## Proteome of human HEL 92.1.7 erythroleukemia cells (rows 1–132 of 5828)

HEL 92.1.7 is a subclone of the HEL line, which comes from human erythroleukemia and carries the JAK2 V617F mutation. Whole-cell lysates of cultured cells were analysed by label-free mass spectrometry as part of a panel of myeloid leukemia cell lines.

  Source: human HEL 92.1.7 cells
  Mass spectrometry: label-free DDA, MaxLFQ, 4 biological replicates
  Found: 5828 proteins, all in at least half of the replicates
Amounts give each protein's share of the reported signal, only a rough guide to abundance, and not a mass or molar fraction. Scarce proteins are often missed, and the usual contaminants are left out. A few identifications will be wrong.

{"rank": 1, "symbol": "ACTG1", "accession": "P63261", "description": "Actin, cytoplasmic 2", "amount (ppm)": 13000}
{"rank": 2, "symbol": "ENO1", "accession": "P06733", "description": "Alpha-enolase", "amount (ppm)": 12000}
{"rank": 3, "symbol": "HSP90AB1", "accession": "P08238", "description": "Heat shock protein HSP 90-beta", "amount (ppm)": 12000}
{"rank": 4, "symbol": "EEF1A1/EEF1A1P5", "accession": "P68104", "description": "Elongation factor 1-alpha 1", "amount (ppm)": 11000}
{"rank": 5, "symbol": "H2BC4/H2BC12/H2BC12L/…", "accession": "P62807", "description": "Histone H2B type 1-C/E/F/G/I", "amount (ppm)": 10000}
{"rank": 6, "symbol": "NCL", "accession": "P19338", "description": "Nucleolin", "amount (ppm)": 9300}
{"rank": 7, "symbol": "HSPD1", "accession": "P10809", "description": "60 kDa heat shock protein, mitochondrial", "amount (ppm)": 9000}
{"rank": 8, "symbol": "GAPDH", "accession": "P04406", "description": "Glyceraldehyde-3-phosphate dehydrogenase", "amount (ppm)": 9000}
{"rank": 9, "symbol": "HSPA8", "accession": "P11142", "description": "Heat shock cognate 71 kDa protein", "amount (ppm)": 8600}
{"rank": 10, "symbol": "HNRNPA2B1", "accession": "P22626", "description": "Heterogeneous nuclear ribonucleoproteins A2/B1", "amount (ppm)": 6800}
{"rank": 11, "symbol": "TUBB", "accession": "P07437", "description": "Tubulin beta chain", "amount (ppm)": 6500}
{"rank": 12, "symbol": "ALDOA", "accession": "P04075", "description": "Fructose-bisphosphate aldolase A", "amount (ppm)": 5800}
{"rank": 13, "symbol": "PRKDC", "accession": "P78527", "description": "DNA-dependent protein kinase catalytic subunit", "amount (ppm)": 5300}
{"rank": 14, "symbol": "PKM", "accession": "P14618", "description": "Pyruvate kinase PKM", "amount (ppm)": 5300}
{"rank": 15, "symbol": "TUBA1B", "accession": "P68363", "description": "Tubulin alpha-1B chain", "amount (ppm)": 5100}
{"rank": 16, "symbol": "H4C1", "accession": "P62805", "description": "Histone H4", "amount (ppm)": 5000}
{"rank": 17, "symbol": "FLNA", "accession": "P21333", "description": "Filamin-A", "amount (ppm)": 4800}
{"rank": 18, "symbol": "H2AC18/H2AC20", "accession": "Q6FI13", "description": "Histone H2A type 2-A", "amount (ppm)": 4800}
{"rank": 19, "symbol": "EEF2", "accession": "P13639", "description": "Elongation factor 2", "amount (ppm)": 4600}
{"rank": 20, "symbol": "TPI1", "accession": "P60174", "description": "Triosephosphate isomerase", "amount (ppm)": 4500}
{"rank": 21, "symbol": "CFL1", "accession": "P23528", "description": "Cofilin-1", "amount (ppm)": 4300}
{"rank": 22, "symbol": "NPM1", "accession": "P06748", "description": "Nucleophosmin", "amount (ppm)": 4200}
{"rank": 23, "symbol": "MYH9", "accession": "P35579", "description": "Myosin-9", "amount (ppm)": 4200}
{"rank": 24, "symbol": "H1-2", "accession": "P16403", "description": "Histone H1.2", "amount (ppm)": 4100}
{"rank": 25, "symbol": "ACTN4", "accession": "O43707", "description": "Alpha-actinin-4", "amount (ppm)": 3900}
{"rank": 26, "symbol": "LDHB", "accession": "P07195", "description": "L-lactate dehydrogenase B chain", "amount (ppm)": 3900}
{"rank": 27, "symbol": "FASN", "accession": "P49327", "description": "Fatty acid synthase", "amount (ppm)": 3800}
{"rank": 28, "symbol": "MSN", "accession": "P26038", "description": "Moesin", "amount (ppm)": 3800}
{"rank": 29, "symbol": "HSP90AA1", "accession": "P07900", "description": "Heat shock protein HSP 90-alpha", "amount (ppm)": 3800}
{"rank": 30, "symbol": "ATP5F1B", "accession": "P06576", "description": "ATP synthase F(1) complex subunit beta, mitochondrial", "amount (ppm)": 3800}
{"rank": 31, "symbol": "HNRNPK", "accession": "P61978", "description": "Heterogeneous nuclear ribonucleoprotein K", "amount (ppm)": 3700}
{"rank": 32, "symbol": "LDHA", "accession": "P00338", "description": "L-lactate dehydrogenase A chain", "amount (ppm)": 3600}
{"rank": 33, "symbol": "TPM3", "accession": "P06753", "description": "Tropomyosin alpha-3 chain", "amount (ppm)": 3500}
{"rank": 34, "symbol": "PDIA3", "accession": "P30101", "description": "Protein disulfide-isomerase A3", "amount (ppm)": 3500}
{"rank": 35, "symbol": "PGK1", "accession": "P00558", "description": "Phosphoglycerate kinase 1", "amount (ppm)": 3500}
{"rank": 36, "symbol": "CA1", "accession": "P00915", "description": "Carbonic anhydrase 1", "amount (ppm)": 3500}
{"rank": 37, "symbol": "ATP5F1A", "accession": "P25705", "description": "ATP synthase F(1) complex subunit alpha, mitochondrial", "amount (ppm)": 3300}
{"rank": 38, "symbol": "TLN1", "accession": "Q9Y490", "description": "Talin-1", "amount (ppm)": 3300}
{"rank": 39, "symbol": "PFN1", "accession": "P07737", "description": "Profilin-1", "amount (ppm)": 3300}
{"rank": 40, "symbol": "HSPA5", "accession": "P11021", "description": "Endoplasmic reticulum chaperone BiP", "amount (ppm)": 3200}
{"rank": 41, "symbol": "TAGLN2", "accession": "P37802", "description": "Transgelin-2", "amount (ppm)": 3200}
{"rank": 42, "symbol": "HNRNPA1", "accession": "P09651", "description": "Heterogeneous nuclear ribonucleoprotein A1", "amount (ppm)": 3200}
{"rank": 43, "symbol": "PPIA", "accession": "P62937", "description": "Peptidyl-prolyl cis-trans isomerase A", "amount (ppm)": 3100}
{"rank": 44, "symbol": "HSP90B1", "accession": "P14625", "description": "Endoplasmin", "amount (ppm)": 3100}
{"rank": 45, "symbol": "STIP1", "accession": "P31948", "description": "Stress-induced-phosphoprotein 1", "amount (ppm)": 3100}
{"rank": 46, "symbol": "HSPA9", "accession": "P38646", "description": "Stress-70 protein, mitochondrial", "amount (ppm)": 2900}
{"rank": 47, "symbol": "PRDX1", "accession": "Q06830", "description": "Peroxiredoxin-1", "amount (ppm)": 2900}
{"rank": 48, "symbol": "CCT8", "accession": "P50990", "description": "T-complex protein 1 subunit theta", "amount (ppm)": 2800}
{"rank": 49, "symbol": "HNRNPU", "accession": "Q00839", "description": "Heterogeneous nuclear ribonucleoprotein U", "amount (ppm)": 2700}
{"rank": 50, "symbol": "YWHAE", "accession": "P62258", "description": "14-3-3 protein epsilon", "amount (ppm)": 2600}
{"rank": 51, "symbol": "HNRNPM", "accession": "P52272", "description": "Heterogeneous nuclear ribonucleoprotein M", "amount (ppm)": 2500}
{"rank": 52, "symbol": "VIM", "accession": "P08670", "description": "Vimentin", "amount (ppm)": 2500}
{"rank": 53, "symbol": "TKT", "accession": "P29401", "description": "Transketolase", "amount (ppm)": 2400}
{"rank": 54, "symbol": "GART", "accession": "P22102", "description": "Trifunctional purine biosynthetic protein adenosine-3", "amount (ppm)": 2400}
{"rank": 55, "symbol": "CCT2", "accession": "P78371", "description": "T-complex protein 1 subunit beta", "amount (ppm)": 2400}
{"rank": 56, "symbol": "PARK7", "accession": "Q99497", "description": "Parkinson disease protein 7", "amount (ppm)": 2300}
{"rank": 57, "symbol": "SERBP1", "accession": "Q8NC51", "description": "SERPINE1 mRNA-binding protein 1", "amount (ppm)": 2300}
{"rank": 58, "symbol": "CLTC", "accession": "Q00610", "description": "Clathrin heavy chain 1", "amount (ppm)": 2300}
{"rank": 59, "symbol": "H3C15", "accession": "Q71DI3", "description": "Histone H3.2", "amount (ppm)": 2300}
{"rank": 60, "symbol": "PRDX6", "accession": "P30041", "description": "Peroxiredoxin-6", "amount (ppm)": 2200}
{"rank": 61, "symbol": "KPNB1", "accession": "Q14974", "description": "Importin subunit beta-1", "amount (ppm)": 2100}
{"rank": 62, "symbol": "MDH2", "accession": "P40926", "description": "Malate dehydrogenase, mitochondrial", "amount (ppm)": 2100}
{"rank": 63, "symbol": "YWHAZ", "accession": "P63104", "description": "14-3-3 protein zeta/delta", "amount (ppm)": 2100}
{"rank": 64, "symbol": "LMNA", "accession": "P02545", "description": "Prelamin-A/C", "amount (ppm)": 2100}
{"rank": 65, "symbol": "CALR", "accession": "P27797", "description": "Calreticulin", "amount (ppm)": 2100}
{"rank": 66, "symbol": "SSB", "accession": "P05455", "description": "Lupus La protein", "amount (ppm)": 2100}
{"rank": 67, "symbol": "HNRNPC", "accession": "P07910", "description": "Heterogeneous nuclear ribonucleoproteins C1/C2", "amount (ppm)": 2100}
{"rank": 68, "symbol": "HNRNPA3", "accession": "P51991", "description": "Heterogeneous nuclear ribonucleoprotein A3", "amount (ppm)": 2000}
{"rank": 69, "symbol": "CCT5", "accession": "P48643", "description": "T-complex protein 1 subunit epsilon", "amount (ppm)": 2000}
{"rank": 70, "symbol": "ILF3", "accession": "Q12906", "description": "Interleukin enhancer-binding factor 3", "amount (ppm)": 2000}
{"rank": 71, "symbol": "CCT3", "accession": "P49368", "description": "T-complex protein 1 subunit gamma", "amount (ppm)": 2000}
{"rank": 72, "symbol": "DHX9", "accession": "Q08211", "description": "ATP-dependent RNA helicase A", "amount (ppm)": 2000}
{"rank": 73, "symbol": "VCP", "accession": "P55072", "description": "Transitional endoplasmic reticulum ATPase", "amount (ppm)": 2000}
{"rank": 74, "symbol": "TRIM28", "accession": "Q13263", "description": "Transcription intermediary factor 1-beta", "amount (ppm)": 2000}
{"rank": 75, "symbol": "TCP1", "accession": "P17987", "description": "T-complex protein 1 subunit alpha", "amount (ppm)": 2000}
{"rank": 76, "symbol": "GPI", "accession": "P06744", "description": "Glucose-6-phosphate isomerase", "amount (ppm)": 1900}
{"rank": 77, "symbol": "EIF5A/EIF5AL1", "accession": "P63241", "description": "Eukaryotic translation initiation factor 5A-1", "amount (ppm)": 1900}
{"rank": 78, "symbol": "RPL4", "accession": "P36578", "description": "Large ribosomal subunit protein uL4", "amount (ppm)": 1900}
{"rank": 79, "symbol": "RPS4X", "accession": "P62701", "description": "Small ribosomal subunit protein eS4, X isoform", "amount (ppm)": 1900}
{"rank": 80, "symbol": "DDX5", "accession": "P17844", "description": "Probable ATP-dependent RNA helicase DDX5", "amount (ppm)": 1900}
{"rank": 81, "symbol": "PSIP1", "accession": "O75475", "description": "PC4 and SFRS1-interacting protein", "amount (ppm)": 1800}
{"rank": 82, "symbol": "RPS3A", "accession": "P61247", "description": "Small ribosomal subunit protein eS1", "amount (ppm)": 1800}
{"rank": 83, "symbol": "LRPPRC", "accession": "P42704", "description": "Leucine-rich PPR motif-containing protein, mitochondrial", "amount (ppm)": 1800}
{"rank": 84, "symbol": "XRCC6", "accession": "P12956", "description": "X-ray repair cross-complementing protein 6", "amount (ppm)": 1800}
{"rank": 85, "symbol": "RPL6", "accession": "Q02878", "description": "Large ribosomal subunit protein eL6", "amount (ppm)": 1800}
{"rank": 86, "symbol": "H1-5", "accession": "P16401", "description": "Histone H1.5", "amount (ppm)": 1800}
{"rank": 87, "symbol": "RPL3", "accession": "P39023", "description": "Large ribosomal subunit protein uL3", "amount (ppm)": 1800}
{"rank": 88, "symbol": "XRCC5", "accession": "P13010", "description": "X-ray repair cross-complementing protein 5", "amount (ppm)": 1800}
{"rank": 89, "symbol": "CCT4", "accession": "P50991", "description": "T-complex protein 1 subunit delta", "amount (ppm)": 1800}
{"rank": 90, "symbol": "CCT6A", "accession": "P40227", "description": "T-complex protein 1 subunit zeta", "amount (ppm)": 1800}
{"rank": 91, "symbol": "HNRNPL", "accession": "P14866", "description": "Heterogeneous nuclear ribonucleoprotein L", "amount (ppm)": 1700}
{"rank": 92, "symbol": "NME2", "accession": "P22392", "description": "Nucleoside diphosphate kinase B", "amount (ppm)": 1700}
{"rank": 93, "symbol": "HNRNPH1", "accession": "P31943", "description": "Heterogeneous nuclear ribonucleoprotein H", "amount (ppm)": 1700}
{"rank": 94, "symbol": "PGD", "accession": "P52209", "description": "6-phosphogluconate dehydrogenase, decarboxylating", "amount (ppm)": 1700}
{"rank": 95, "symbol": "PHB1", "accession": "P35232", "description": "Prohibitin 1", "amount (ppm)": 1700}
{"rank": 96, "symbol": "MATR3", "accession": "A8MXP9", "description": "Matrin-3", "amount (ppm)": 1700}
{"rank": 97, "symbol": "EIF4A1", "accession": "P60842", "description": "Eukaryotic initiation factor 4A-I", "amount (ppm)": 1600}
{"rank": 98, "symbol": "LMNB1", "accession": "P20700", "description": "Lamin-B1", "amount (ppm)": 1600}
{"rank": 99, "symbol": "EEF1D", "accession": "P29692", "description": "Elongation factor 1-delta", "amount (ppm)": 1600}
{"rank": 100, "symbol": "PA2G4", "accession": "Q9UQ80", "description": "Proliferation-associated protein 2G4", "amount (ppm)": 1600}
{"rank": 101, "symbol": "SFPQ", "accession": "P23246", "description": "Splicing factor, proline- and glutamine-rich", "amount (ppm)": 1600}
{"rank": 102, "symbol": "PCBP1", "accession": "Q15365", "description": "Poly(rC)-binding protein 1", "amount (ppm)": 1600}
{"rank": 103, "symbol": "CCT7", "accession": "Q99832", "description": "T-complex protein 1 subunit eta", "amount (ppm)": 1600}
{"rank": 104, "symbol": "RAN", "accession": "P62826", "description": "GTP-binding nuclear protein Ran", "amount (ppm)": 1600}
{"rank": 105, "symbol": "RPS3", "accession": "P23396", "description": "Small ribosomal subunit protein uS3", "amount (ppm)": 1600}
{"rank": 106, "symbol": "AARS1", "accession": "P49588", "description": "Alanine--tRNA ligase, cytoplasmic", "amount (ppm)": 1600}
{"rank": 107, "symbol": "HYOU1", "accession": "Q9Y4L1", "description": "Hypoxia up-regulated protein 1", "amount (ppm)": 1600}
{"rank": 108, "symbol": "YARS1", "accession": "P54577", "description": "Tyrosine--tRNA ligase, cytoplasmic", "amount (ppm)": 1600}
{"rank": 109, "symbol": "CKB", "accession": "P12277", "description": "Creatine kinase B-type", "amount (ppm)": 1600}
{"rank": 110, "symbol": "RPS19", "accession": "P39019", "description": "Small ribosomal subunit protein eS19", "amount (ppm)": 1500}
{"rank": 111, "symbol": "IMPDH2", "accession": "P12268", "description": "Inosine-5'-monophosphate dehydrogenase 2", "amount (ppm)": 1500}
{"rank": 112, "symbol": "SLC25A6", "accession": "P12236", "description": "ADP/ATP translocase 3", "amount (ppm)": 1500}
{"rank": 113, "symbol": "IPO5", "accession": "O00410", "description": "Importin-5", "amount (ppm)": 1500}
{"rank": 114, "symbol": "SOD1", "accession": "P00441", "description": "Superoxide dismutase [Cu-Zn]", "amount (ppm)": 1500}
{"rank": 115, "symbol": "PTBP1", "accession": "P26599", "description": "Polypyrimidine tract-binding protein 1", "amount (ppm)": 1500}
{"rank": 116, "symbol": "HNRNPD", "accession": "Q14103", "description": "Heterogeneous nuclear ribonucleoprotein D0", "amount (ppm)": 1500}
{"rank": 117, "symbol": "RPS2", "accession": "P15880", "description": "Small ribosomal subunit protein uS5", "amount (ppm)": 1500}
{"rank": 118, "symbol": "CAP1", "accession": "Q01518", "description": "Adenylyl cyclase-associated protein 1", "amount (ppm)": 1500}
{"rank": 119, "symbol": "P4HB", "accession": "P07237", "description": "Protein disulfide-isomerase", "amount (ppm)": 1500}
{"rank": 120, "symbol": "AK2", "accession": "P54819", "description": "Adenylate kinase 2, mitochondrial", "amount (ppm)": 1500}
{"rank": 121, "symbol": "MCM3", "accession": "P25205", "description": "DNA replication licensing factor MCM3", "amount (ppm)": 1500}
{"rank": 122, "symbol": "ATIC", "accession": "P31939", "description": "Bifunctional purine biosynthesis protein ATIC", "amount (ppm)": 1400}
{"rank": 123, "symbol": "GDI2", "accession": "P50395", "description": "Rab GDP dissociation inhibitor beta", "amount (ppm)": 1400}
{"rank": 124, "symbol": "PABPC1", "accession": "P11940", "description": "Polyadenylate-binding protein 1", "amount (ppm)": 1400}
{"rank": 125, "symbol": "AHCY", "accession": "P23526", "description": "Adenosylhomocysteinase", "amount (ppm)": 1400}
{"rank": 126, "symbol": "PTMA", "accession": "P06454", "description": "Prothymosin alpha", "amount (ppm)": 1400}
{"rank": 127, "symbol": "RPLP0/RPLP0P6", "accession": "P05388", "description": "Large ribosomal subunit protein uL10", "amount (ppm)": 1400}
{"rank": 128, "symbol": "RBBP4", "accession": "Q09028", "description": "Histone-binding protein RBBP4", "amount (ppm)": 1400}
{"rank": 129, "symbol": "RPS27A", "accession": "P62979", "description": "Ubiquitin-ribosomal protein eS31 fusion protein", "amount (ppm)": 1400}
{"rank": 130, "symbol": "LCP1", "accession": "P13796", "description": "Plastin-2", "amount (ppm)": 1400}
{"rank": 131, "symbol": "KHSRP", "accession": "Q92945", "description": "Far upstream element-binding protein 2", "amount (ppm)": 1400}
{"rank": 132, "symbol": "EIF3A", "accession": "Q14152", "description": "Eukaryotic translation initiation factor 3 subunit A", "amount (ppm)": 1400}

Carbonic anhydrase 1, an erythroid enzyme, ranks among the most abundant proteins, and the red-cell pyruvate kinase isoform PKLR is also detected. Both fit the erythroid character of this line.